**Drosophila melanogaster Vps8 (Vacuolar protein sorting-associated protein 8 homolog) [Q9VRX2]**

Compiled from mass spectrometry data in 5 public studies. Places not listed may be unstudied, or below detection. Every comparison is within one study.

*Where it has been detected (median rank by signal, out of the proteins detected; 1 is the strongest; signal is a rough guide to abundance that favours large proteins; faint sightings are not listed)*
- prepupa; #2800 of 6900 (1 study)
- S2R+ cells; #2500 of 4200 (1 study)
- head; #3100 of 5800 (2 studies, 3100 to 3200)
- larva; #2900 of 5000 (1 study)

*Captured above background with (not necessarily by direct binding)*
- detour:GFP pull-down vs GFP alone, in anti-GFP pull-downs from Drosophila S2 cells vs anti-GFP pull-downs from Drosophila S2 cells expressing GFP: quantified only in detour:GFP (n=3)